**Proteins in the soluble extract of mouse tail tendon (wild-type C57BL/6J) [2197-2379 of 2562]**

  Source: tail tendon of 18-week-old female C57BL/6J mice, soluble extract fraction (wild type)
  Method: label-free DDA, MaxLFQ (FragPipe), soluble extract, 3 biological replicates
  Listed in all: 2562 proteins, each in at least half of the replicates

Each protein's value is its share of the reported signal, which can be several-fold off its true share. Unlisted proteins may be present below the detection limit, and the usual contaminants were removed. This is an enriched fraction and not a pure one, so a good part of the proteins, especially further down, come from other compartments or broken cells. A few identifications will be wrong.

  Ppih, Peptidyl-prolyl cis-trans isomerase H; 17 ppm, known location: nucleus and cytoplasm
  Dbnl, Drebrin-like protein; 17 ppm, seen in 2 of 3, known location: cytoplasm and cytoskeleton
  Oxsr1, Serine/threonine-protein kinase OSR1; 17 ppm, seen in 2 of 3, known location: cytoplasm
  Cul1, Cullin-1; 16 ppm, seen in 2 of 3
  Plcd3, 1-phosphatidylinositol 4,5-bisphosphate phosphodiesterase delta-3; 16 ppm, seen in 2 of 3, known location: membrane and cytoplasm
  Synpo, Synaptopodin; 16 ppm, seen in 2 of 3, known location: cytoplasm and cytoskeleton
  Snx4, Sorting nexin-4; 16 ppm, seen in 2 of 3, known location: early endosome and early endosome membrane
  Zw10, Centromere/kinetochore protein zw10 homolog; 16 ppm, seen in 2 of 3, known location: cytoplasm and endoplasmic reticulum
  Akt2, RAC-beta serine/threonine-protein kinase; 16 ppm, known location: cytoplasm and nucleus
  Clybl, Citramalyl-CoA lyase, mitochondrial; 16 ppm, seen in 2 of 3, known location: mitochondrion
  Nln, Neurolysin, mitochondrial; 16 ppm, known location: mitochondrion and cytoplasm
  Tmod2, Tropomodulin-2; 16 ppm, seen in 2 of 3, known location: cytoplasm and cytoskeleton
  Rab30, Ras-related protein Rab-30; 16 ppm, seen in 2 of 3, known location: membrane and Golgi
  Itga9, Integrin alpha-9; 16 ppm, seen in 2 of 3, known location: membrane
  Gfpt2, Glutamine--fructose-6-phosphate aminotransferase [isomerizing] 2; 16 ppm, seen in 2 of 3
  Cul2, Cullin-2; 16 ppm, seen in 2 of 3, known location: nucleus
  Gopc, Golgi-associated PDZ and coiled-coil motif-containing protein; 16 ppm, seen in 2 of 3, known location: cytoplasm and Golgi
  Iscu, Iron-sulfur cluster assembly enzyme ISCU; 16 ppm, seen in 2 of 3, known location: mitochondrion
  Safb, Scaffold attachment factor B1; 16 ppm, seen in 2 of 3, known location: nucleus
  Pigs, GPI-anchor transamidase component PIGS; 16 ppm, seen in 2 of 3, known location: endoplasmic reticulum
  Sdcbp, Syntenin-1; 16 ppm, seen in 2 of 3, known location: cell junction and focal adhesion
  Ipo7, Importin-7; 16 ppm, known location: cytoplasm and nucleus
  Akt1, RAC-alpha serine/threonine-protein kinase; 16 ppm, seen in 2 of 3, known location: cytoplasm and nucleus
  Fcgr2, Low affinity immunoglobulin gamma Fc region receptor II; 16 ppm, seen in 2 of 3, known location: cell membrane and cytoplasm
  Numbl, Numb-like protein; 16 ppm, seen in 2 of 3, known location: cytoplasm
  Vcam1, Vascular cell adhesion protein 1; 16 ppm, known location: cell membrane and secreted
  Cpxm1, Probable carboxypeptidase X1; 16 ppm, seen in 2 of 3, known location: secreted
  Pnp, Purine nucleoside phosphorylase; 16 ppm, known location: cytoplasm
  Agpat4, 1-acyl-sn-glycerol-3-phosphate acyltransferase delta; 16 ppm, seen in 2 of 3, known location: endoplasmic reticulum
  Kank4, KN motif and ankyrin repeat domain-containing protein 4; 16 ppm, seen in 2 of 3, known location: cytoplasm
  Ctps1, CTP synthase 1; 16 ppm, seen in 2 of 3, known location: cytoplasm and cytosol
  Itfg1, T-cell immunomodulatory protein; 16 ppm, seen in 2 of 3, known location: secreted and membrane
  Cux1, Protein CASP; 16 ppm, seen in 2 of 3, known location: Golgi
  Tubal3, Tubulin alpha chain-like 3; 16 ppm, seen in 2 of 3, known location: cytoplasm and cytoskeleton
  Pdlim4, PDZ and LIM domain protein 4; 16 ppm, seen in 2 of 3, known location: cytoplasm and cytoskeleton
  Nucb1, Nucleobindin-1; 16 ppm, seen in 2 of 3, known location: Golgi and cytoplasm
  Banf1, Barrier-to-autointegration factor; 15 ppm, seen in 2 of 3, known location: nucleus and chromosome
  Wdr26, WD repeat-containing protein 26; 15 ppm, seen in 2 of 3, known location: cytoplasm and nucleus
  Vbp1, Prefoldin subunit 3; 15 ppm, seen in 2 of 3, known location: cytoplasm and nucleus
  Exoc7, Exocyst complex component 7; 15 ppm, seen in 2 of 3, known location: cytoplasm and cytosol
  Vps4a, Vacuolar protein sorting-associated protein 4A; 15 ppm, known location: late endosome membrane and midbody
  Mgat1, Alpha-1,3-mannosyl-glycoprotein 2-beta-N-acetylglucosaminyltransferase; 15 ppm, seen in 2 of 3, known location: Golgi and cytoplasm
  Thbd, Thrombomodulin; 15 ppm, seen in 2 of 3, known location: membrane
  Stk39, STE20/SPS1-related proline-alanine-rich protein kinase; 15 ppm, seen in 2 of 3, known location: cytoplasm and nucleus
  Ppm1a, Protein phosphatase 1A; 15 ppm, seen in 2 of 3, known location: nucleus and cytoplasm
  Napg, Gamma-soluble NSF attachment protein; 15 ppm, known location: membrane and Golgi
  Hspa12b, Heat shock 70 kDa protein 12B; 15 ppm, seen in 2 of 3
  Aldh1b1, Aldehyde dehydrogenase X, mitochondrial; 15 ppm, seen in 2 of 3, known location: mitochondrion
  Atp1b2, Sodium/potassium-transporting ATPase subunit beta-2; 15 ppm, seen in 2 of 3, known location: cell membrane
  Akr1b7, Aldo-keto reductase family 1 member B7; 15 ppm, seen in 2 of 3, known location: cytoplasm
  Trim25, E3 ubiquitin/ISG15 ligase TRIM25; 15 ppm, seen in 2 of 3, known location: cytoplasm and stress granule
  Vamp8, Vesicle-associated membrane protein 8; 15 ppm, seen in 2 of 3, known location: lysosome and late endosome membrane
  Sart3, Spliceosome associated factor 3, U4/U6 recycling protein; 15 ppm, seen in 2 of 3, known location: nucleus and nucleoplasm
  Armc1, Armadillo repeat-containing protein 1; 15 ppm, seen in 2 of 3, known location: cytoplasm and mitochondrion
  Fbxo6, F-box only protein 6; 15 ppm, seen in 2 of 3, known location: cytoplasm
  Rbm39, RNA-binding protein 39; 15 ppm, seen in 2 of 3, known location: nucleus
  Dlg1, Disks large homolog 1; 15 ppm, seen in 2 of 3, known location: cell membrane and basolateral cell membrane
  Myo18a, Unconventional myosin-XVIIIa; 15 ppm, seen in 2 of 3, known location: Golgi and cytoplasm
  Pabpn1, Polyadenylate-binding protein 2; 15 ppm, known location: cytoplasm and nucleus
  Kif2a, Kinesin-like protein KIF2A; 15 ppm, seen in 2 of 3, known location: cytoplasm and cytoskeleton
  Trappc3, Trafficking protein particle complex subunit 3; 15 ppm, seen in 2 of 3, known location: Golgi and endoplasmic reticulum
  Pdk3, [Pyruvate dehydrogenase (acetyl-transferring)] kinase isozyme 3, mitochondrial; 15 ppm, seen in 2 of 3, known location: mitochondrion
  Sh3glb2, Endophilin-B2; 15 ppm, seen in 2 of 3, known location: cytoplasm
  Asap1, Arf-GAP with SH3 domain, ANK repeat and PH domain-containing protein 1; 15 ppm, seen in 2 of 3, known location: cytoplasm and membrane
  Kif3b, Kinesin-like protein KIF3B; 15 ppm, seen in 2 of 3, known location: cytoplasm and cytoskeleton
  Abhd16a, Phosphatidylserine lipase ABHD16A; 15 ppm, seen in 2 of 3, known location: membrane
  Scrib, Protein scribble homolog; 14 ppm, seen in 2 of 3, known location: cell membrane and cell junction
  Paip1, Polyadenylate-binding protein-interacting protein 1; 14 ppm, seen in 2 of 3, known location: cytoplasm
  Tacc1, Transforming acidic coiled-coil-containing protein 1; 14 ppm, known location: cytoplasm and nucleus
  Psmd9, 26S proteasome non-ATPase regulatory subunit 9; 14 ppm, seen in 2 of 3
  Gphn, Gephyrin; 14 ppm, seen in 2 of 3, known location: postsynaptic cell membrane and cell membrane
  Exoc5, Exocyst complex component 5; 14 ppm, seen in 2 of 3, known location: cytoplasm and midbody
  Efr3a, Protein EFR3 homolog A; 14 ppm, seen in 2 of 3, known location: cell membrane and cytoplasm
  Emc4, ER membrane protein complex subunit 4; 14 ppm, seen in 2 of 3, known location: endoplasmic reticulum
  Itgb2, Integrin beta-2; 14 ppm, seen in 2 of 3, known location: cell membrane and membrane raft
  Prmt5, Protein arginine N-methyltransferase 5; 14 ppm, seen in 2 of 3
  Zyx, Zyxin; 14 ppm, seen in 2 of 3, known location: cytoplasm and cytoskeleton
  Mtx2, Metaxin-2; 14 ppm, seen in 2 of 3, known location: mitochondrion
  Ogt, UDP-N-acetylglucosamine--peptide N-acetylglucosaminyltransferase 110 kDa subunit; 14 ppm, seen in 2 of 3, known location: cytoplasm and nucleus
  Txlna, Alpha-taxilin; 14 ppm, seen in 2 of 3
  Gde1, Glycerophosphodiester phosphodiesterase 1; 14 ppm, known location: cell membrane and cytoplasmic vesicle membrane
  Arhgef1, Rho guanine nucleotide exchange factor 1; 14 ppm, seen in 2 of 3, known location: cytoplasm and membrane
  Ppp2r5d, Protein phosphatase 2, regulatory subunit B', delta; 14 ppm, seen in 2 of 3
  Rock1, Rho-associated protein kinase 1; 14 ppm, seen in 2 of 3, known location: cytoplasm and cytoskeleton
  Axl, Tyrosine-protein kinase receptor UFO; 14 ppm, seen in 2 of 3, known location: cell membrane
  Sidt2, SID1 transmembrane family member 2; 14 ppm, known location: lysosome and cell membrane
  Ripk1, Receptor-interacting serine/threonine-protein kinase 1; 14 ppm, seen in 2 of 3, known location: cytoplasm and cell membrane
  Pfdn6, Prefoldin subunit 6; 14 ppm, seen in 2 of 3
  Macf1, Microtubule-actin cross-linking factor 1, isoforms 1/2/3/4; 14 ppm, seen in 2 of 3, known location: cytoplasm and cytoskeleton
  Prkaa1, 5'-AMP-activated protein kinase catalytic subunit alpha-1; 14 ppm, seen in 2 of 3, known location: cytoplasm and nucleus
  Serpine2, Glia-derived nexin; 14 ppm, seen in 2 of 3, known location: secreted and extracellular space
  Timm44, Mitochondrial import inner membrane translocase subunit TIM44; 14 ppm, seen in 2 of 3, known location: mitochondrion
  Smpd2, Sphingomyelin phosphodiesterase 2; 14 ppm, seen in 2 of 3, known location: cell membrane
  Mapk14, Mitogen-activated protein kinase 14; 14 ppm, known location: cytoplasm and nucleus
  Cog5, Conserved oligomeric Golgi complex subunit 5; 14 ppm, seen in 2 of 3, known location: cytoplasm and cytosol
  Tbck, TBC domain-containing protein kinase-like protein; 13 ppm, seen in 2 of 3, known location: cytoplasm and cytoskeleton
  U2surp, U2 snRNP-associated SURP motif-containing protein; 13 ppm, seen in 2 of 3, known location: nucleus
  Slc38a10, Solute carrier family 38 member 10; 13 ppm, seen in 2 of 3, known location: membrane
  Jak1, Tyrosine-protein kinase; 13 ppm, seen in 2 of 3
  Acot11, Acyl-coenzyme A thioesterase 11; 13 ppm, seen in 2 of 3, known location: mitochondrion and cytoplasm
  Csgalnact2, Chondroitin sulfate N-acetylgalactosaminyltransferase 2; 13 ppm, seen in 2 of 3, known location: Golgi
  Tom1, Target of Myb1 membrane trafficking protein; 13 ppm, seen in 2 of 3, known location: cytoplasm and endosome membrane
  Ephb3, Ephrin type-B receptor 3; 13 ppm, seen in 2 of 3, known location: cell membrane and cell projection
  Sntb1, Beta-1-syntrophin; 13 ppm, seen in 2 of 3, known location: cell membrane and sarcolemma
  Adam23, Disintegrin and metalloproteinase domain-containing protein 23; 13 ppm, seen in 2 of 3, known location: cell membrane and secreted
  RtcA, RNA 3'-terminal phosphate cyclase; 13 ppm, seen in 2 of 3, known location: nucleus and nucleoplasm
  Fuca1, Tissue alpha-L-fucosidase; 13 ppm, known location: lysosome
  Tmem263, Transmembrane protein 263; 13 ppm, seen in 2 of 3, known location: membrane
  Mccc2, Methylcrotonoyl-CoA carboxylase beta chain, mitochondrial; 13 ppm, seen in 2 of 3, known location: mitochondrion
  Coro7, Coronin-7; 13 ppm, seen in 2 of 3, known location: Golgi and cytoplasmic vesicle
  Rela, Transcription factor p65; 13 ppm, seen in 2 of 3, known location: nucleus and cytoplasm
  Ddx23, Probable ATP-dependent RNA helicase DDX23; 13 ppm, seen in 2 of 3
  Mesd, LRP chaperone MESD; 13 ppm, seen in 2 of 3, known location: endoplasmic reticulum
  Igfbp5, Insulin-like growth factor-binding protein 5; 13 ppm, seen in 2 of 3, known location: secreted and cytoplasm
  Get3, ATPase GET3; 13 ppm, known location: cytoplasm and endoplasmic reticulum
  Sec24a, Protein transport protein Sec24A; 13 ppm, seen in 2 of 3, known location: cytoplasmic vesicle and copii-coated vesicle membrane
  Ptpra, Protein tyrosine phosphatase receptor type A; 13 ppm, seen in 2 of 3
  Slc9a1, Sodium/hydrogen exchanger 1; 13 ppm, seen in 2 of 3, known location: cell membrane and basolateral cell membrane
  Erp29, Endoplasmic reticulum resident protein 29; 13 ppm, seen in 2 of 3, known location: endoplasmic reticulum and melanosome
  Ctnnbl1, Beta-catenin-like protein 1; 13 ppm, known location: nucleus
  Abr, Active breakpoint cluster region-related protein; 13 ppm, seen in 2 of 3
  Wasl, Actin nucleation-promoting factor WASL; 13 ppm, seen in 2 of 3, known location: cytoplasm and cytoskeleton
  Igbp1, Immunoglobulin-binding protein 1; 13 ppm, seen in 2 of 3, known location: cytoplasm
  Apoc1, Apolipoprotein C-I; 13 ppm, seen in 2 of 3, known location: secreted
  Stat5a, Signal transducer and activator of transcription 5A; 13 ppm, seen in 2 of 3, known location: cytoplasm and nucleus
  Dhx30, ATP-dependent RNA helicase DHX30; 13 ppm, seen in 2 of 3, known location: cytoplasm and mitochondrion
  Bicd2, Protein bicaudal D homolog 2; 13 ppm, seen in 2 of 3, known location: Golgi and cytoplasm
  Hdhd2, Haloacid dehalogenase-like hydrolase domain-containing protein 2; 13 ppm, seen in 2 of 3
  Mapre2, Microtubule-associated protein RP/EB family member 2; 13 ppm, seen in 2 of 3, known location: cytoplasm and cytoskeleton
  Dnajb1, DnaJ homolog subfamily B member 1; 13 ppm, seen in 2 of 3, known location: cytoplasm and nucleus
  Dpf2, Zinc finger protein ubi-d4; 13 ppm, seen in 2 of 3, known location: nucleus and cytoplasm
  Plxna1, Plexin-A1; 13 ppm, seen in 2 of 3, known location: cell membrane
  Serpina3n, Serine protease inhibitor A3N; 13 ppm, seen in 2 of 3, known location: secreted
  Gmfb, Glia maturation factor beta; 13 ppm, seen in 2 of 3
  Eml1, Echinoderm microtubule-associated protein-like 1; 13 ppm, seen in 2 of 3, known location: cytoplasm and perinuclear region
  Nfkb1, Nuclear factor NF-kappa-B p105 subunit; 13 ppm, seen in 2 of 3, known location: cytoplasm and nucleus
  Maged2, MAGE family member D2; 12 ppm, seen in 2 of 3
  Crmp1, Dihydropyrimidinase-related protein 1; 12 ppm, seen in 2 of 3, known location: cytoplasm and cytoskeleton
  Atp2a3, Sarcoplasmic/endoplasmic reticulum calcium ATPase 3; 12 ppm, seen in 2 of 3, known location: endoplasmic reticulum and sarcoplasmic reticulum membrane
  Trappc1, Trafficking protein particle complex subunit 1; 12 ppm, seen in 2 of 3, known location: Golgi and endoplasmic reticulum
  Nenf, Neudesin; 12 ppm, seen in 2 of 3, known location: secreted and extracellular space
  Slc25a22, Mitochondrial glutamate carrier 1; 12 ppm, seen in 2 of 3, known location: mitochondrion
  Sec24c, SEC24 homolog C, COPII coat complex component; 12 ppm, seen in 2 of 3
  Kcnab2, Voltage-gated potassium channel subunit beta-2; 12 ppm, seen in 2 of 3, known location: cytoplasm and membrane
  Mta1, Metastasis-associated protein MTA1; 12 ppm, known location: nucleus and cytoplasm
  Stam2, Signal transducing adapter molecule 2; 12 ppm, seen in 2 of 3, known location: cytoplasm and early endosome membrane
  Tmem87a, Transmembrane protein 87A; 12 ppm, seen in 2 of 3, known location: cell membrane and Golgi
  Exoc4, Exocyst complex component 4; 12 ppm, seen in 2 of 3, known location: midbody and midbody ring
  Wdr37, WD repeat-containing protein 37; 12 ppm, seen in 2 of 3, known location: cytoplasm and nucleus
  Ctdsp1, Carboxy-terminal domain RNA polymerase II polypeptide A small phosphatase 1; 12 ppm, seen in 2 of 3, known location: nucleus
  Rabac1, Prenylated Rab acceptor protein 1; 12 ppm, seen in 2 of 3, known location: cell membrane and cytoplasm
  Stag1, Cohesin subunit SA-1; 12 ppm, seen in 2 of 3, known location: nucleus and chromosome
  Hsd17b7, 3-keto-steroid reductase/17-beta-hydroxysteroid dehydrogenase 7; 12 ppm, seen in 2 of 3, known location: endoplasmic reticulum
  Add2, Beta-adducin; 12 ppm, seen in 2 of 3, known location: cytoplasm and cytoskeleton
  Tdrd3, Tudor domain-containing protein 3; 12 ppm, seen in 2 of 3, known location: cytoplasm and nucleus
  Slc4a2, Anion exchange protein 2; 12 ppm, seen in 2 of 3, known location: apical cell membrane and basolateral cell membrane
  Ckmt1, Creatine kinase U-type, mitochondrial; 12 ppm, seen in 2 of 3, known location: mitochondrion
  Ubxn1, UBX domain-containing protein 1; 12 ppm, seen in 2 of 3, known location: cytoplasm
  Parp4, Protein mono-ADP-ribosyltransferase PARP4; 12 ppm, seen in 2 of 3, known location: cytoplasm and nucleus
  Csnk2a2, Casein kinase II subunit alpha'; 12 ppm, seen in 2 of 3, known location: nucleus and cytoplasm
  Wipi2, WD repeat domain phosphoinositide-interacting protein 2; 12 ppm, seen in 2 of 3, known location: preautophagosomal structure membrane
  Mon2, Protein MON2 homolog; 12 ppm, seen in 2 of 3, known location: early endosome membrane
  Gstt2, Glutathione S-transferase theta-2; 12 ppm, seen in 2 of 3, known location: cytoplasm and cytosol
  Atl1, Atlastin-1; 12 ppm, seen in 2 of 3, known location: endoplasmic reticulum and Golgi
  Cnnm3, Metal transporter CNNM3; 12 ppm, seen in 2 of 3, known location: cell membrane
  Ptpn11, Tyrosine-protein phosphatase non-receptor type 11; 12 ppm, seen in 2 of 3, known location: cytoplasm
  Ubqln2, Ubiquilin-2; 12 ppm, seen in 2 of 3, known location: cytoplasm and nucleus
  Pdcd10, Programmed cell death protein 10; 11 ppm, seen in 2 of 3, known location: cytoplasm and Golgi
  Ik, Protein Red; 11 ppm, seen in 2 of 3, known location: nucleus and nucleoplasm
  Hsd3b7, 3 beta-hydroxysteroid dehydrogenase type 7; 11 ppm, seen in 2 of 3, known location: endoplasmic reticulum
  Map1a, Microtubule-associated protein 1A; 11 ppm, seen in 2 of 3, known location: cytoplasm and cytoskeleton
  Nap1l1, Nucleosome assembly protein 1-like 1; 11 ppm, known location: nucleus and cytoplasm
  Selenof, Selenoprotein F; 11 ppm, seen in 2 of 3, known location: endoplasmic reticulum
  Strn4, Striatin-4; 11 ppm, seen in 2 of 3, known location: cytoplasm and membrane
  Dis3, Exosome complex exonuclease RRP44; 11 ppm, seen in 2 of 3, known location: cytoplasm and nucleus
  Map2k6, Dual specificity mitogen-activated protein kinase kinase 6; 11 ppm, seen in 2 of 3, known location: nucleus and cytoplasm
  Myo1b, Unconventional myosin-Ib; 11 ppm, seen in 2 of 3
  Wars1, Tryptophan--tRNA ligase, cytoplasmic; 11 ppm, seen in 2 of 3, known location: cytoplasm
  Tbc1d2b, TBC1 domain family member 2B; 11 ppm, seen in 2 of 3, known location: early endosome
  Pafah1b2, Platelet-activating factor acetylhydrolase IB subunit alpha2; 11 ppm, known location: cytoplasm
  Aacs, Acetoacetyl-CoA synthetase; 11 ppm, seen in 2 of 3, known location: cytoplasm and cytosol
  Atp6v1g1, V-type proton ATPase subunit G 1; 11 ppm, seen in 2 of 3, known location: apical cell membrane
  Cpn1, Carboxypeptidase N catalytic chain; 11 ppm, seen in 2 of 3, known location: secreted and extracellular space